Title: Proteome of human monocyte-derived macrophages from the blood of liver cancer patients (1 to 250 of 6762)

Monocytes circulate in the blood and can mature into macrophages, the phagocytic cells that clear debris and shape inflammation. These macrophages came from the peripheral blood of people with hepatocellular carcinoma, the main primary liver cancer. They serve as a reference for macrophages taken from the tumour itself. Whole-cell lysates were measured by label-free data-independent acquisition mass spectrometry.

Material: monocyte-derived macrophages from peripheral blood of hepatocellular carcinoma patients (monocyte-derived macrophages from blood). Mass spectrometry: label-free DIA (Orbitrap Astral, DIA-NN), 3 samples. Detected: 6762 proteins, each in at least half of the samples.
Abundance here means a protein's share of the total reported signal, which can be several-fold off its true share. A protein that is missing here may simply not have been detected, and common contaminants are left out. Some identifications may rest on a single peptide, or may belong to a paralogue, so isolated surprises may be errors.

Rank	Symbol	Name	Share (ppm)	Detected in
1	ACTB	Actin, cytoplasmic 1	31000	3/3
2	H2BC14	Histone H2B type 1-M	27000	3/3
3	CAP1	Adenylyl cyclase-associated protein 1	25000	3/3
4	H2AC21	Histone H2A type 2-B	13000	3/3
5	H2AC11	Histone H2A type 1	8600	3/3
6	HSPD1	60 kDa heat shock protein, mitochondrial	6100	3/3
7	VIM	Vimentin	6100	3/3
8	HSPE1-MOB4	10 kDa heat shock protein, mitochondrial	5700	3/3
9	HSPE1	10 kDa heat shock protein, mitochondrial	5500	3/3
10	ATP5F1B	ATP synthase F(1) complex subunit beta, mitochondrial	5400	3/3
11	CALR	Calreticulin	5200	3/3
12	MDH2	Malate dehydrogenase, mitochondrial	4900	3/3
13	ACTBL2	Beta-actin-like protein 2	4600	3/3
14	CTSB	Cathepsin B	4300	3/3
15	H4C1	Histone H4	4200	3/3
16	H2BC17	Histone H2B type 1-O	4200	3/3
17	H1-3	Histone H1.3	4100	3/3
18	PTMA	Prothymosin alpha	4100	3/3
19	PPIF	Peptidyl-prolyl cis-trans isomerase F, mitochondrial	4000	3/3
20	RPS27A	Ubiquitin-ribosomal protein eS31 fusion protein	4000	3/3
21	HSD17B12	Very-long-chain 3-oxoacyl-CoA reductase	3900	3/3
22	HSPA5	Endoplasmic reticulum chaperone BiP	3800	3/3
23	NPM1	Nucleophosmin	3700	3/3
24	H3C1	Histone H3.1	3700	3/3
25	ACTG1	Actin gamma 1	3600	3/3
26	ANXA2	Annexin A2	3600	3/3
27	S100A11	Protein S100-A11	3500	3/3
28	P4HB	Protein disulfide-isomerase	3500	3/3
29	PRDX3	Thioredoxin-dependent peroxide reductase, mitochondrial	3400	3/3
30	S100A10	Protein S100-A10	3400	3/3
31	PDIA3	Protein disulfide-isomerase	3400	3/3
32	H2AC7	Histone H2A type 1-D	3300	3/3
33	ANXA5	Annexin A5	3200	3/3
34	SLC25A6	ADP/ATP translocase 3	3100	3/3
35	HNRNPA2B1	Heterogeneous nuclear ribonucleoproteins A2/B1	3100	3/3
36	SLC25A5	ADP/ATP translocase 2	3100	3/3
37	HSP90AB1	Heat shock protein HSP 90-beta	2800	3/3
38	LGALS1	Galectin-1	2800	3/3
39	PSAP	Prosaposin	2800	3/3
40	GAPDH	Glyceraldehyde-3-phosphate dehydrogenase	2700	3/3
41	EEF1A1	Elongation factor 1-alpha 1	2700	3/3
42	PPIA	Peptidyl-prolyl cis-trans isomerase A	2600	3/3
43	GSN	Gelsolin	2600	3/3
44	PKM	Pyruvate kinase	2600	3/3
45	LMNA	Prelamin-A/C	2600	3/3
46	HSP90B1	Heat shock protein 90 beta family member 1	2600	3/3
47	ATP5F1A	ATP synthase F(1) complex subunit alpha, mitochondrial	2600	3/3
48	LTF	Lactotransferrin	2500	3/3
49	HSP90AA1	Heat shock protein HSP 90-alpha	2500	3/3
50	ATP6V1E1	V-type proton ATPase subunit E 1	2500	3/3
51	CFL1	Cofilin-1	2400	3/3
52	PDIA6	Protein disulfide-isomerase A6	2400	3/3
53	HSPA9	Stress-70 protein, mitochondrial	2400	3/3
54	CFL2	Cofilin-2	2400	3/3
55	TPP1	Tripeptidyl-peptidase 1	2400	3/3
56	NPC2	NPC intracellular cholesterol transporter 2	2400	3/3
57	SFN	14-3-3 protein sigma	2300	3/3
58	POTEKP	Putative beta-actin-like protein 3	2300	3/3
59	CALM1	Calmodulin-1	2300	3/3
60	TMSB4X	Thymosin beta-4	2300	3/3
61	H1-5	Histone H1.5	2200	3/3
62	ALDOA	Fructose-bisphosphate aldolase A	2200	3/3
63	ITGB5	Integrin beta-5	2100	3/3
64	LCP1	Plastin-2	2100	3/3
65	ZMPSTE24	CAAX prenyl protease 1 homolog	2100	3/3
66	ENO1	Alpha-enolase	2100	3/3
67	HNRNPC	Heterogeneous nuclear ribonucleoprotein C	2100	3/3
68	MAN1A2	Mannosyl-oligosaccharide 1,2-alpha-mannosidase IB	2000	3/3
69	CTSD	Cathepsin D	2000	3/3
70	HNRNPK	Heterogeneous nuclear ribonucleoprotein K	2000	3/3
71	SYT7	Synaptotagmin 7	2000	3/3
72	HMGA1	High mobility group protein HMG-I/HMG-Y	1900	3/3
73	VDAC1	Non-selective voltage-gated ion channel VDAC1	1900	3/3
74	COX5B	Cytochrome c oxidase subunit 5B, mitochondrial	1900	3/3
75	H2BC1	Histone H2B type 1-A	1800	3/3
76	CKM	Creatine kinase M-type	1800	3/3
77	PPIB	Peptidyl-prolyl cis-trans isomerase B	1800	3/3
78	H2AX	Histone H2AX	1800	3/3
79	CS	Citrate synthase, mitochondrial	1800	3/3
80	AHSG	Alpha-2-HS-glycoprotein	1700	3/3
81	ITGB2	Integrin beta-2	1700	3/3
82	PFN1	Profilin	1700	3/3
83	FMO6P	Putative dimethylaniline monooxygenase [N-oxide-forming] 6	1700	3/3
84	HNRNPA1	Heterogeneous nuclear ribonucleoprotein A1	1700	3/3
85	YWHAZ	14-3-3 protein zeta/delta	1700	3/3
86	NUP107	Nuclear pore complex protein Nup107	1700	3/3
87	HSPA8	Heat shock protein family A (Hsp70) member 8	1700	3/3
88	CCT4	T-complex protein 1 subunit delta	1600	3/3
89	ANPEP	Aminopeptidase N	1600	3/3
90	ANXA6	Annexin A6	1600	3/3
91	TPM3	Tropomyosin 3	1500	3/3
92	IFI30	Gamma-interferon-inducible lysosomal thiol reductase	1500	3/3
93	AHNAK	Neuroblast differentiation-associated protein AHNAK	1500	3/3
94	EZR	Ezrin	1500	3/3
95	SCP2	Sterol carrier protein 2	1500	3/3
96	ATP5MG	ATP synthase F(0) complex subunit g, mitochondrial	1500	3/3
97	TTN	Titin	1400	3/3
98	S100A4	Protein S100-A4	1400	3/3
99	DECR1	2,4-dienoyl-CoA reductase [(3E)-enoyl-CoA-producing], mitochondrial	1400	3/3
100	VDAC2	Non-selective voltage-gated ion channel VDAC2	1400	3/3
101	SET	SET nuclear proto-oncogene	1400	3/3
102	FABP4	Fatty acid-binding protein, adipocyte	1400	3/3
103	FABP5	Fatty acid-binding protein 5	1400	3/3
104	HNRNPU	Heterogeneous nuclear ribonucleoprotein U	1400	3/3
105	ATP5PF	ATP synthase peripheral stalk subunit F6, mitochondrial	1400	3/3
106	LMNB1	Lamin-B1	1400	3/3
107	PGK1	Phosphoglycerate kinase 1	1400	3/3
108	MACROH2A1	Core histone macro-H2A.1	1400	3/3
109	A2M	Alpha-2-macroglobulin	1400	3/3
110	SOD2	Superoxide dismutase [Mn], mitochondrial	1400	3/3
111	GANAB	Neutral alpha-glucosidase AB	1300	3/3
112	SQOR	Sulfide:quinone oxidoreductase, mitochondrial	1300	3/3
113	NCL	Nucleolin	1300	3/3
114	CANX	Calnexin	1300	3/3
115	ANXA1	Annexin A1	1300	3/3
116	PGM2	Phosphopentomutase	1300	3/3
117	FTL	Ferritin light chain	1300	3/3
118	PRKCSH	Glucosidase 2 subunit beta	1300	3/3
119	TUBA1B	Tubulin alpha 1b	1300	3/3
120	RPS14	Small ribosomal subunit protein uS11	1300	3/3
121	RAB1B	Ras-related protein Rab-1B	1200	3/3
122	HYOU1	Hypoxia up-regulated protein 1	1200	3/3
123	ATP5F1D	ATP synthase F(1) complex subunit delta, mitochondrial	1200	3/3
124	BCAP31	B-cell receptor-associated protein 31	1200	3/3
125	AK2	Adenylate kinase 2, mitochondrial	1200	3/3
126	GBP1	Guanylate-binding protein 1	1200	3/3
127	KRT7	Keratin, type II cytoskeletal 7	1200	3/3
128	GPX1	Glutathione peroxidase 1	1200	3/3
129	NIN	Ninein	1200	3/3
130	GLO1	Lactoylglutathione lyase	1200	3/3
131	PLD3	5'-3' exonuclease PLD3	1200	3/3
132	COX5A	Cytochrome c oxidase subunit 5A, mitochondrial	1100	3/3
133	LMNB2	Lamin-B2	1100	3/3
134	GSTO1	Glutathione S-transferase omega-1	1100	3/3
135	CAPZB	F-actin-capping protein subunit beta	1100	3/3
136	PTBP1	Polypyrimidine tract-binding protein 1	1100	3/3
137	H1-4	Histone H1.4	1100	3/3
138	NME1	Nucleoside diphosphate kinase A	1100	3/3
139	B2M	Beta-2-microglobulin	1100	3/3
140	TUBB4B	Tubulin beta-4B chain	1100	3/3
141	HADHB	Trifunctional enzyme subunit beta, mitochondrial	1100	3/3
142	HM13	Signal peptide peptidase	1100	3/3
143	CES1	Liver carboxylesterase 1	1100	3/3
144	SLC25A3	Solute carrier family 25 member 3	1100	3/3
145	CORO1A	Coronin-1A	1100	3/3
146	HSP90B2P	Putative endoplasmin-like protein	1100	3/3
147	IDH2	Isocitrate dehydrogenase [NADP], mitochondrial	1100	3/3
148	RAC1	Ras-related C3 botulinum toxin substrate 1	1100	3/3
149	PLS3	Plastin-3	1000	3/3
150	ACTN4	Actinin alpha 4	1000	3/3
151	HNRNPA3	Heterogeneous nuclear ribonucleoprotein A3	1000	3/3
152	CLIC1	Chloride intracellular channel protein 1	1000	3/3
153	TXNDC12	Thioredoxin domain-containing protein 12	1000	3/3
154	COX6B1	Cytochrome c oxidase subunit 6B1	1000	3/3
155	S100A6	Protein S100-A6	1000	3/3
156	HNRNPD	Heterogeneous nuclear ribonucleoprotein D	1000	3/3
157	ATP6V0D1	V-type proton ATPase subunit d 1	1000	3/3
158	RPN1	Dolichyl-diphosphooligosaccharide--protein glycosyltransferase subunit 1	1000	3/3
159	ENO2	Gamma-enolase	1000	3/3
160	ATP5PD	ATP synthase peripheral stalk subunit d, mitochondrial	1000	3/3
161	CALU	Calumenin	1000	3/3
162	RACK1	Small ribosomal subunit protein RACK1	1000	3/3
163	HLA-A	HLA class I histocompatibility antigen, A alpha chain	1000	3/3
164	RBMX	RNA binding motif protein X-linked	990	3/3
165	TALDO1	Transaldolase	990	3/3
166	HNRNPA1L2	Heterogeneous nuclear ribonucleoprotein A1-like 2	980	3/3
167	HADHA	Trifunctional enzyme subunit alpha, mitochondrial	970	3/3
168	HNRNPH2	Heterogeneous nuclear ribonucleoprotein H2	960	3/3
169	SCARB2	Lysosome membrane protein 2	960	3/3
170	BSG	Basigin	960	3/3
171	ERP29	Endoplasmic reticulum resident protein 29	960	3/3
172	PRDX1	Peroxiredoxin-1	950	3/3
173	ATP5F1C	ATP synthase F(1) complex subunit gamma, mitochondrial	950	3/3
174	ETFA	Electron transfer flavoprotein subunit alpha, mitochondrial	950	3/3
175	LDHA	L-lactate dehydrogenase A chain	950	3/3
176	GLUD2	Glutamate dehydrogenase 2, mitochondrial	950	3/3
177	H2BC12L	Histone H2B type F-S	940	3/3
178	PKLR	Pyruvate kinase PKLR	940	3/3
179	SRSF3	Serine/arginine-rich splicing factor 3	930	3/3
180	MICAL2	[F-actin]-monooxygenase MICAL2	930	3/3
181	CYCS	Cytochrome c	920	3/3
182	CYC1	Cytochrome c1, heme protein, mitochondrial	920	3/3
183	DDX5	Probable ATP-dependent RNA helicase DDX5	920	3/3
184	GNB2	Guanine nucleotide-binding protein G(I)/G(S)/G(T) subunit beta-2	910	3/3
185	YWHAB	14-3-3 protein beta/alpha	900	3/3
186	ILF3	Interleukin enhancer-binding factor 3	880	3/3
187	ATP5MF	ATP synthase F(0) complex subunit f, mitochondrial	880	3/3
188	LDHB	L-lactate dehydrogenase B chain	870	3/3
189	GAA	Lysosomal alpha-glucosidase	870	3/3
190	CTSZ	Cathepsin Z	870	3/3
191	COX4I1	Cytochrome c oxidase subunit 4 isoform 1, mitochondrial	870	3/3
192	C1QBP	Complement component 1 Q subcomponent-binding protein, mitochondrial	870	3/3
193	TUBA4A	Tubulin alpha-4A chain	870	3/3
194	THOC5	THO complex subunit 5	860	3/3
195	PPT1	Palmitoyl-protein thioesterase 1	850	3/3
196	PTGS1	Prostaglandin G/H synthase 1	850	3/3
197	HNRNPM	Heterogeneous nuclear ribonucleoprotein M	840	3/3
198	ATP5PO	ATP synthase peripheral stalk subunit OSCP, mitochondrial	840	3/3
199	YWHAG	14-3-3 protein gamma	840	3/3
200	GNS	N-acetylglucosamine-6-sulfatase	820	3/3
201	PHB1	Prohibitin 1	810	3/3
202	RAP1A	Ras-related protein Rap-1A	800	3/3
203	COMT	Catechol O-methyltransferase	800	3/3
204	TKT	Transketolase	800	3/3
205	ANXA11	Annexin A11	790	3/3
206	RAC2	Ras-related C3 botulinum toxin substrate 2	790	3/3
207	CYB5R3	NADH-cytochrome b5 reductase 3	790	3/3
208	RAB15	Ras-related protein Rab-15	780	2/3
209	DPP7	Dipeptidyl peptidase 2	780	3/3
210	UQCRFS1	Cytochrome b-c1 complex subunit Rieske, mitochondrial	780	3/3
211	ATP6V1B2	V-type proton ATPase subunit B, brain isoform	760	3/3
212	UQCRC1	Cytochrome b-c1 complex subunit 1, mitochondrial	760	3/3
213	TXN	Thioredoxin	760	3/3
214	RBMXL1	RNA binding motif protein, X-linked-like-1	750	3/3
215	ERH	Enhancer of rudimentary homolog	750	3/3
216	TMSB10	Thymosin beta-10	750	3/3
217	EDEM3	ER degradation-enhancing alpha-mannosidase-like protein 3	750	3/3
218	FKBP2	Peptidyl-prolyl cis-trans isomerase FKBP2	740	3/3
219	ACADM	Medium-chain specific acyl-CoA dehydrogenase, mitochondrial	730	3/3
220	HBA1	Hemoglobin subunit alpha	730	3/3
221	KHDRBS1	KH domain-containing, RNA-binding, signal transduction-associated protein 1	730	3/3
222	TRIM28	Transcription intermediary factor 1-beta	730	3/3
223	ARCN1	Coatomer subunit delta	730	3/3
224	HEXB	Beta-hexosaminidase subunit beta	720	3/3
225	H3-7	Histone H3-7	720	3/3
226	MYL6	Myosin light chain 6	720	3/3
227	VAPA	Vesicle-associated membrane protein-associated protein A	710	3/3
228	DLD	Dihydrolipoyl dehydrogenase, mitochondrial	710	3/3
229	FHOD1	FH1/FH2 domain-containing protein 1	710	3/3
230	PGAM1	Phosphoglycerate mutase 1	710	3/3
231	RPLP1	Large ribosomal subunit protein P1	710	3/3
232	INA	Alpha-internexin	710	3/3
233	SLC25A24	Mitochondrial adenyl nucleotide antiporter SLC25A24	710	3/3
234	GLUD1	Glutamate dehydrogenase 1, mitochondrial	700	3/3
235	PRPF8	Pre-mRNA-processing-splicing factor 8	700	3/3
236	ERP44	Endoplasmic reticulum resident protein 44	700	3/3
237	PRDX4	Peroxiredoxin-4	700	3/3
238	ACTR2	Actin-related protein 2	690	3/3
239	PRDX2	Peroxiredoxin-2	690	3/3
240	VPS26B	Vacuolar protein sorting-associated protein 26B	690	3/3
241	MDH1	Malate dehydrogenase, cytoplasmic	690	3/3
242	ATP1A1	Sodium/potassium-transporting ATPase subunit alpha-1	690	3/3
243	TUBAL3	Tubulin alpha chain-like 3	680	3/3
244	BLTP3A	Bridge-like lipid transfer protein family member 3A	680	3/3
245	APOC4-APOC2	Apolipoprotein C-II	680	3/3
246	TCIRG1	V-type proton ATPase 116 kDa subunit a 3	680	3/3
247	UQCRC2	Cytochrome b-c1 complex subunit 2, mitochondrial	670	3/3
248	PHB2	Prohibitin-2	670	3/3
249	DDOST	Dolichyl-diphosphooligosaccharide--protein glycosyltransferase 48 kDa subunit	670	3/3
250	RPS8	Small ribosomal subunit protein eS8	670	3/3

Besides cytoskeletal actin, vimentin and histones, the most abundant proteins include mitochondrial chaperones (HSPD1, HSPE1) and ER folding proteins (calreticulin, BiP, PDIA3, P4HB). The lysosomal proteins cathepsin B and prosaposin fit the degradative role of macrophages, and annexins A2 and A5 and galectin-1 are also abundant. Some histone and actin variants may be assigned from peptides shared between closely related family members.